Title: ERG1 – Squalene epoxidase ERG1 in Candida albicans [Q92206]

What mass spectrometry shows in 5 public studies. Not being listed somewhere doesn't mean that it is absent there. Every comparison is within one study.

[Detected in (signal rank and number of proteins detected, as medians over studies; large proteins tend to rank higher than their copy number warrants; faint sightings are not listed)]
- cultured cells  no. 810 of 3600 (3 studies, 710 to 1400)
- bone marrow-derived macrophages (Mus musculus with Candida albicans)  no. 2400 of 9300 (1 study)

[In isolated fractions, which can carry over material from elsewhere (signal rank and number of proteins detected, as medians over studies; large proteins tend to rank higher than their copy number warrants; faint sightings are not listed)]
- cultured cells, mitochondria  no. 340 of 2000 (1 study)